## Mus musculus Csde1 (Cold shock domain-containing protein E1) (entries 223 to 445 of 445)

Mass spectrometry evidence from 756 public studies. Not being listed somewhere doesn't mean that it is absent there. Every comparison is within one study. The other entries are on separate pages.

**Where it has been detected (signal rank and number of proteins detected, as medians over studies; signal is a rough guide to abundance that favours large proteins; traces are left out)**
rectus femoris muscle: rank 1000 of 2700 (1 study)
naive CD8+ T cells: rank 1400 of 4700 (2 studies, 1100 to 1700)
lymph node fibroblastic reticular cells: rank 1100 of 2800 (1 study)
glomerulus: rank 1500 of 5100 (4 studies, 950 to 2300)
olfactory bulb: rank 1200 of 3600 (3 studies, 1100 to 1200)
mixed forebrain culture: rank 1200 of 3300 (1 study)
bone marrow neutrophils: rank 1300 of 4000 (3 studies, 1300 to 1800)
soleus muscle: rank 1400 of 4500 (6 studies, 830 to 2000)
brainstem: rank 1500 of 5000 (2 studies, 1400 to 1500)
peritoneal mast cells: rank 1400 of 4700 (1 study)
nucleus accumbens: rank 1200 of 3500 (2 studies, 910 to 1500)
MII oocytes: rank 1500 of 5200 (3 studies, 1400 to 1800)
lung: rank 1500 of 5400 (20 studies, middle half 1200 to 1800)
dentate gyrus granule cell layer: rank 1300 of 3700 (1 study)
abscess interface (Mus musculus with Staphylococcus aureus): rank 990 of 2200 (1 study)
microglia: rank 1600 of 5600 (10 studies, middle half 810 to 1900)
heart: rank 1400 of 4300 (26 studies, middle half 1200 to 1800)
late 2-cell embryo: rank 1500 of 5200 (2 studies, 1500 to 1600)
colon: rank 1300 of 3400 (11 studies, middle half 910 to 1700)
calvaria: rank 1500 of 4600 (1 study)
spleen T cells: rank 1200 of 3300 (1 study)
1-cell embryo: rank 1100 of 2500 (1 study)
sciatic nerve: rank 1600 of 5500 (6 studies, 830 to 1700)
spinal cord: rank 1300 of 3400 (4 studies, 1100 to 1600)
peritoneal macrophages: rank 1800 of 6800 (1 study)
hypothalamus: rank 1600 of 5000 (8 studies, middle half 1300 to 2000)
late 1-cell embryo: rank 1600 of 5200 (2 studies, 1500 to 1800)
retina: rank 1500 of 4500 (12 studies, middle half 1300 to 2000)
subcutaneous white adipose tissue: rank 1800 of 6100 (3 studies, 1300 to 2400)
cortex: rank 1300 of 3400 (4 studies, 640 to 4600)
kidney abscess (Mus musculus with Staphylococcus aureus): rank 1100 of 2100 (1 study)
MIN6 cells: rank 1700 of 5600 (2 studies, 900 to 2600)
colonic mucus: rank 920 of 1500 (1 study)
type II pneumocytes: rank 950 of 1600 (1 study)
intestinal crypts: rank 1500 of 3800 (2 studies, 1100 to 1800)
forepaw: rank 1400 of 3500 (1 study)
gonadal white adipocytes: rank 2100 of 7600 (1 study)
GT1-7 cells: rank 1500 of 3700 (1 study)
neural retina: rank 1900 of 6200 (2 studies, 1300 to 2500)
blood basophils: rank 1500 of 3700 (1 study)
hepatocytes: rank 1500 of 3900 (5 studies, 230 to 2400)
intestinal epithelial cells: rank 2100 of 7300 (1 study)
tendon: rank 1500 of 3600 (1 study)
lung neutrophils: rank 1600 of 4000 (2 studies, 1300 to 1900)
brown adipose tissue: rank 1700 of 4500 (10 studies, middle half 1000 to 1800)
dentate gyrus: rank 1500 of 3800 (2 studies, 1300 to 1700)
full-grown oocytes: rank 1400 of 3200 (2 studies, 1200 to 1600)
aortic root: rank 1200 of 2400 (1 study)
bone marrow-derived dendritic cells (Mus musculus with Murine coronavirus): rank 1300 of 2600 (1 study)
3T3-L1 adipocytes: rank 1400 of 3000 (1 study)
2-cell embryo: rank 1200 of 2200 (1 study)
bone marrow-derived dendritic cells: rank 1400 of 2900 (2 studies, 1200 to 1600)
liver endothelial cells: rank 1700 of 4100 (1 study)
Hoxb8-derived neutrophils: rank 1600 of 3900 (1 study)
hippocampal slice culture: rank 1100 of 1800 (1 study)
EpH4 cells: rank 1100 of 1800 (1 study)
lens fiber cells: rank 1300 of 2300 (1 study)
left atrium: rank 1900 of 5300 (2 studies, 1100 to 2700)
reticulocytes: rank 1200 of 2000 (1 study)
motor cortex: rank 1200 of 2100 (1 study)
kidney cortex: rank 1100 of 1800 (1 study)
colon crypt stem cells: rank 1100 of 1600 (1 study)
skin: rank 1400 of 2700 (3 studies, 1300 to 1700)
right atrium: rank 2100 of 5500 (2 studies, 1200 to 2900)
oocytes and preimplantation embryos: rank 1400 of 2600 (1 study)
adipose tissue: rank 2300 of 6500 (1 study)
monocytic MDSCs: rank 1200 of 1900 (1 study)
primary hepatocytes: rank 2000 of 4900 (2 studies, 1600 to 2300)
quadriceps muscle: rank 1800 of 4000 (3 studies, 740 to 2100)
brain endothelial cells: rank 1900 of 4300 (5 studies, 1200 to 2600)
bone marrow-derived macrophages (Mus musculus with Mycobacterium avium): rank 1400 of 2100 (1 study)
small intestine epithelium: rank 1900 of 4200 (2 studies, 1700 to 2200)
splenic red pulp macrophages: rank 2400 of 6400 (1 study)
hepatoma cells: rank 2800 of 8600 (1 study)
Hepa 1-6 cells: rank 2400 of 6100 (2 studies, 2100 to 2700)
right ventricle: rank 2200 of 4900 (3 studies, 1100 to 2400)
left ventricle: rank 2100 of 4800 (5 studies, 960 to 2400)
superior mesenteric artery: rank 1500 of 2400 (1 study)
tibialis anterior muscle: rank 1400 of 2000 (3 studies, 570 to 1400)
cortical thymic epithelial cells: rank 1700 of 2900 (1 study)
cecal submucosal edema: rank 1400 of 2100 (1 study)
medial prefrontal cortex: rank 1600 of 2400 (1 study)
marginal zone B cells: rank 2300 of 4900 (1 study)
splenic marginal zone B cells: rank 2300 of 4900 (1 study)
cerebrospinal fluid: rank 1800 of 2800 (1 study)
sperm: rank 2400 of 4600 (2 studies, 1900 to 2800)
synovial fluid cells: rank 2000 of 3100 (1 study)
fetal liver HSPCs: rank 2300 of 3800 (1 study)
circle of Willis: rank 2500 of 4000 (1 study)
liver-recruited macrophages: rank 3200 of 4600 (1 study)

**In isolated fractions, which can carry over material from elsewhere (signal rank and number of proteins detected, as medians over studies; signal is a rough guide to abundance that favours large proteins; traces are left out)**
iKras PDAC cells, RNA-bound proteins (OOPS interface): rank 76 of 2200 (1 study)
embryonic fibroblasts, chromatin gradient fraction 5: rank 50 of 570 (1 study)
brain, RNA-bound proteins (XRNAX): rank 55 of 670 (1 study)
J774 macrophages, light membranes: rank 150 of 3100 (1 study)
gastrocnemius muscle, soluble fraction: rank 240 of 4300 (1 study)
liver, post-nuclear supernatant: rank 270 of 3800 (1 study)
MH-S cells, extracellular vesicles: rank 400 of 4300 (1 study)
C2C12 cells, cytoplasm: rank 580 of 6900 (1 study)
bone marrow, membranes: rank 640 of 8500 (1 study)
pancreas, soluble fraction: rank 460 of 4000 (1 study)
liver, extracellular matrix: rank 420 of 2800 (1 study)
embryonic fibroblasts, membranes: rank 550 of 3700 (1 study)
bone marrow, cytoplasm: rank 790 of 7300 (1 study)
embryonic stem cells, cytosol: rank 540 of 3300 (1 study)
primary myoblasts, cytoplasm: rank 580 of 3800 (1 study)
embryonic fibroblasts, chromatin gradient fraction 4: rank 430 of 1900 (1 study)
small intestinal epithelial cells, cytosol: rank 700 of 4900 (1 study)
embryonic stem cells, nuclear extract: rank 570 of 3200 (2 studies, 480 to 660)
SCLC cells, extracellular vesicles: rank 490 of 2300 (1 study)
spinal cord, insoluble fraction: rank 640 of 3800 (1 study)
iKras PDAC cells, OOPS organic phase: rank 530 of 2600 (1 study)
epiblast stem cells, chromatin: rank 740 of 4000 (1 study)
cerebral cortex, cytosol: rank 1100 of 8200 (1 study)
heart left ventricle, soluble fraction: rank 730 of 3800 (1 study)
hepatic stellate cells, cytosol: rank 660 of 3100 (1 study)
cerebral cortex, synaptoneurosomes: rank 1100 of 8600 (1 study)
embryonic stem cells, nucleus: rank 790 of 4200 (3 studies, 680 to 930)
striatum, synaptosomes: rank 1100 of 7800 (1 study)
frontal cortex, synaptosomes: rank 720 of 3000 (1 study)
stem cells, chromatin: rank 870 of 4300 (1 study)
brown adipose tissue, mitochondria: rank 870 of 4300 (1 study)
hippocampus, cytosol: rank 1200 of 7800 (1 study)
astrocytes, culture medium: rank 830 of 3400 (1 study)
T-cell blasts, exosomes: rank 800 of 3100 (1 study)
mesothelial cells, cytosol: rank 950 of 4200 (1 study)
embryonic stem cells, mitotic chromosomes: rank 840 of 3100 (1 study)
C2C12 cells, nucleus: rank 1100 of 5800 (1 study)
liver, cytoplasm: rank 1200 of 6600 (1 study)
cortical neuron soma, soma: rank 1200 of 5800 (1 study)
brain, nucleus: rank 880 of 3100 (1 study)
liver, nuclear extract: rank 1300 of 6500 (1 study)
retina photoreceptor segments, photoreceptor segments: rank 890 of 3000 (1 study)
brain microvessels, microvascular fragments: rank 1600 of 9100 (1 study)
T-cell blasts, T-cell immunological synaptosomes: rank 980 of 3300 (1 study)
cortical neuron neurites, neurites: rank 1200 of 4500 (1 study)
cerebral cortex, synaptosomes: rank 1500 of 6400 (2 studies, 840 to 2100)
pluripotent stem cells, chromatin: rank 1400 of 5600 (1 study)
hippocampus, synaptosomes: rank 1500 of 6400 (2 studies, 870 to 2200)
small intestinal epithelial cells, membranes: rank 1600 of 6400 (1 study)
kidney, nuclear extract: rank 1700 of 7200 (1 study)
lung, nuclear extract: rank 1800 of 7400 (1 study)
embryonic stem cells, chromatin: rank 2000 of 7900 (1 study)

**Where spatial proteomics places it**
cytosol: RAW264.7 cells

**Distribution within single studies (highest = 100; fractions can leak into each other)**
thymus 100, spleen 24, lung 18, kidney 13
blastocyst 100, morula 85, 8-cell embryo 71, 4-cell embryo 41, down to late 1-cell embryo 33
BV-2 cells 100, cultured microglia 47, microglia 33
skeletal muscle 100, small intestine 90, liver 85, gonadal adipose tissue 68, down to lung 39
fractions of neural stem cells: cytosol 100, whole 57, nucleus 26
fractions of 4T1 cells: blebbisomes 100, large extracellular vesicles 94, small extracellular vesicles 61, motile vesicles 27, down to 2800 g pellet 25

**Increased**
mouse oocytes and preimplantation embryos | 8-cell embryo vs 4-cell embryo | 1.7x (n=3)
primary B cells from mouse lymph nodes, activated in culture | LPS + IL-4 stimulation vs naive | 8.5x (n=3)
primary B cells from mouse lymph nodes | activated vs naive | 6x (n=3)
CD19+ B cells sorted from lymph nodes of adult C57BL/6 mice | LPS and IL-4 (24 h) vs naive | 3.8x (n=3)
splenic CD23+ B cells from mice, purified and stimulated in vitro | TLR9 ligand added vs none, in wild-type B cells stimulated with anti-IgM and anti-CD40 | 1.5x (n=4)
splenic CD23+ B cells from mice, purified and stimulated in vitro | TLR9 ligand added vs none, in Rock1 knockout B cells stimulated with anti-IgM and anti-CD40 | 1.5x (n=4)
B cells purified from lymph nodes of adult C57BL/6 mice | anti-CD40 (40 h) vs naive | 2.3x (n=3)
B cells purified from lymph nodes of adult C57BL/6 mice | anti-CD40 + IL-4 (40 h) vs naive | 3.2x (n=3)
B cells purified from lymph nodes of adult C57BL/6 mice | anti-IgM (40 h) vs naive | 4.1x (n=3)
B cells purified from lymph nodes of adult C57BL/6 mice | anti-IgM + anti-CD40 (40 h) vs naive | 4.6x (n=3); this study has 2 more such comparisons
blastocysts from C57BL/6J female x PWK/PhJ male mice, cultured in vitro from 8-cell embryos vs full-grown oocytes of C57BL/6J female mice | blastocyst vs full-grown oocyte | 1.7x (n=2)
primary CD4+ T cells from mice transduced with an empty vector | CD3/CD28 activation for 24 h vs non-stimulated, empty vector | 1.8x (n=4)
primary CD4+ T cells from mice transduced with an empty vector | CD3/CD28 activation for 48 h vs non-stimulated, empty vector | 1.9x (n=4)
CD8+ T cells from wild-type mice | CD3/CD28 stimulation for 48 h vs not stimulated, Foxk1 knockout | 3.5x (n=4)
mouse embryonic stem cell-derived gastruloids | 48 h vs 0 h | 1.5x (n=3)
hearts of 26-day-old Bud23 fl/fl mice | Bud23 knockout (Mck-Cre) vs Cre-negative littermate control | 2.1x (n=3)
oocyte-like cells (mini-oocytes) induced in culture from mouse embryonic stem cells vs fully grown oocytes collected from ovaries of mice | 4F mini-oocytes (day 21) vs in vivo fully grown oocytes | 2.9x (n=3)
oocyte-like cells (mini-oocytes) induced in culture from mouse embryonic stem cells vs fully grown oocytes collected from ovaries of mice | 8F mini-oocytes (day 21) vs in vivo fully grown oocytes | 2x (n=3)
naive CD4+ T cells purified from spleens of mice | 24 h activation with anti-CD3/CD28 vs resting, young mice | 14x (n=3)
sorted blood reticulocytes of mice | Maea conditional knockout vs wild type | 1.6x (n=3)
sorted blood reticulocytes of mice | Ube2h conditional knockout vs wild type | 2.8x (n=3)
sorted blood reticulocytes of mice | Ypel5 conditional knockout vs wild type | 2.2x (n=3)
sorted blood reticulocytes of mice | Ube2h conditional knockout (Vav1-Cre) vs wild type | 3.2x (n=3)
sorted blood reticulocytes of mice | Maea conditional knockout (Vav1-Cre) vs wild type | 4.1x (n=2)
tears of adult female mice | corneal abrasion (18 h) vs basal, in Pax6+/+ mice | 1.7x (n=5)

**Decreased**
secreted proteins in concentrated culture supernatant of mouse 9091 pancreatic cancer cells | trametinib plus nintedanib (7 days) vs untreated | 1.7x (n=3)
splenic B cells from Cd23-cre mice activated for 24 h on CD40L-expressing feeder cells with IL-4 | Eif4a1 knockout vs wild type | 2.1x (n=3)
primary B cells from mouse lymph nodes | MYCi361 vs untreated, both activated | 1.9x (n=3)
mouse Ba/F3 cells expressing FLT3-ITD with the insertion in the juxtamembrane domain | quizartinib (24 h) vs untreated | 2.4x (n=4)
mouse Ba/F3 cells expressing FLT3-ITD with the insertion in the tyrosine kinase domain | quizartinib (24 h) vs untreated | 2.1x (n=4)
subcellular fractions of mouse Ba/F3 cells expressing FLT3-ITD in the juxtamembrane domain | midostaurin (100 nM, 24 h) vs untreated | 2.5x (n=3)
single pre-implantation mouse embryos | mTOR inhibitor (2 days) vs normal E4.5 | 1.7x (n=5)
single pre-implantation mouse embryos | mTOR inhibitor (5 days) vs normal E4.5 | 1.6x (n=4)
C2C12 mouse myotubes | sorafenib vs DMSO | 1.7x (n=3)
mouse E14 embryonic stem cells | mTOR inhibitor (12 h) vs untreated | 1.6x (n=3)
mouse E14 embryonic stem cells | mTOR inhibitor (24 h) vs untreated | 1.9x (n=3)
mouse E14 embryonic stem cells | mTOR inhibitor (48 h) vs untreated | 2.1x (n=3)
neutrophils differentiated from mouse Hoxb8 cells for 4 days vs mouse Hoxb8 cell-derived progenitors, before differentiation | day 4 neutrophils vs day 0 progenitors, control cells | 1.6x (n=3)
mini-gut organoids grown from mouse Lgr5+ intestinal stem cells in Matrigel | differentiated enterocyte-like state (Wnt inhibition with IWP-2) vs crypt-like state (Wnt stimulation with CHIR99021) | 1.6x (n=3)
mini-gut organoids grown in Matrigel from mouse Lgr5+ intestinal stem cells | differentiated (Wnt inhibition, IWP-2) vs crypt-like (Wnt stimulation, CHIR99021) | 1.6x (n=3)
kidney of adult mice | unilateral ureteral obstruction vs sham operation | 1.8x (n=5)
matrix vesicles isolated from extracellular matrix of MC3T3-E1 mouse osteoblast cultures | day 21 vs day 7 of osteogenic differentiation | 2.1x (n=3)
mouse MH22a hepatoma cells | tirapazamine-resistant subline (kept in 5 µM tirapazamine) vs parental line | 1.3x (n=3)
oocytes isolated from mouse ovaries | postnatal day 15 vs day 10 | 2x (n=6)
microvesicles isolated from culture medium of mouse RAW 264.7 macrophages | Mycobacterium abscessus infection vs uninfected | 1.7x (n=3)
spleen of C57BL/6J mice | 4 weeks vs 1 week of age | 1.6x (n=10)

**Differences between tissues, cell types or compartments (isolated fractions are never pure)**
extracellular vesicles from mouse 4T1 breast cancer cells | MoVes vs small EVs | 2x lower (n=3)
extracellular vesicles from mouse 4T1 breast cancer cells | MoVes vs large EVs | 4x lower (n=3)
Mus musculus | brain capillary fraction vs whole brain lysate | 1.9x lower (n=4)
Mus musculus | isolated brain endothelial cells vs full brain tissue | 2.1x lower (n=4)
Mus musculus nuclear extract | lung vs liver, ZT7 | 1.8x lower (n=3)
mouse neural stem cells | nucleus vs whole cell input | 2.2x lower (n=4)
mouse neural stem cells | nucleus vs cytosol | 3.9x lower (n=4)
Mus musculus | podocytes vs endothelial cells | 1.6x higher (n=5)
Mus musculus | preCFU-E vs preMegE, both wild type | 1.8x higher (n=3)
Mus musculus | outer nuclear layer vs photoreceptor segments, in control mice | 2x lower (n=6)
Mus musculus | epithelial cell-enriched fraction vs whole jejunum tissue | 1.6x lower (n=9)
Mus musculus T-cell blasts | TIS vs parental cell lysate | 5.1x lower (n=3)
Mus musculus T-cell blasts | exosomes vs parental cell lysate | 1.6x lower (n=3)
soleus muscle of mice, dissected into parts | tendon vs muscle-tendon junction | 1.8x lower (n=4)
Mus musculus | thymus vs spleen | 3.7x higher (n=3)

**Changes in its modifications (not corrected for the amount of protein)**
S116 phosphorylation (Q91W50): mouse Ba/F3 pro-B cells expressing JAK2 | JAK2 V617F vs wild-type JAK2, both untreated | quantified only in V617F untreated (n=4)
S123 phosphorylation (Q91W50): mouse Ba/F3 pro-B cells expressing JAK2 | JAK2 V617F vs wild-type JAK2, both untreated | 1.6x higher (n=4)
S123 phosphorylation (Q91W50): mouse Ba/F3 pro-B cells expressing JAK2 | EPO vs untreated, wild-type JAK2 | 1.8x higher (n=4)
S123 phosphorylation (Q91W50): mouse Ba/F3 pro-B cells expressing JAK2 | ruxolitinib and EPO vs EPO alone, wild-type JAK2 | 2.4x lower (n=4)
S123 phosphorylation (Q91W50): mouse mammary tumour cells with a conditional p38a (Mapk14) allele, SILAC-labelled cultures, phosphopeptide-enriched | p38a deletion (4-hydroxytamoxifen) vs ethanol vehicle | 2.7x higher (n=7)
S514 phosphorylation (Q91W50): mouse Ba/F3 pro-B cells expressing JAK2 | JAK2 V617F vs wild-type JAK2, both untreated | 4.6x lower (n=4)
S514 phosphorylation (Q91W50): mouse Ba/F3 pro-B cells expressing JAK2 | ruxolitinib and EPO vs EPO alone, wild-type JAK2 | 3.6x lower (n=4)
S514 phosphorylation (Q91W50): cortex of 4-6 week-old mice | TrkC D240A;D242A knock-in vs wild type | 1.3x lower (n=4)
S514 phosphorylation (Q91W50): hippocampus of adult male C57BL/6N mice | pilocarpine-induced status epilepticus vs mock treatment, both 4 h after, diazepam given to both | 1.4x lower (n=4)
S514 phosphorylation (Q91W50): hippocampus of adult male C57BL/6N mice | pilocarpine-induced status epilepticus vs mock treatment, both 24 h after, diazepam given to both | 1.4x higher (n=4)
T481 phosphorylation (Q91W50): hippocampus of adult male C57BL/6N mice | pilocarpine-induced status epilepticus vs mock treatment, both 24 h after, diazepam given to both | 1.5x higher (n=4)
T761 phosphorylation (Q91W50): cortex of 4-6 week-old mice | TrkC D240A;D242A knock-in vs wild type | 1.4x higher (n=4)
T761 phosphorylation (Q91W50): hippocampus of 4-week-old mice | TrkC D240A;D242A knock-in vs wild type | 1.3x higher (n=4)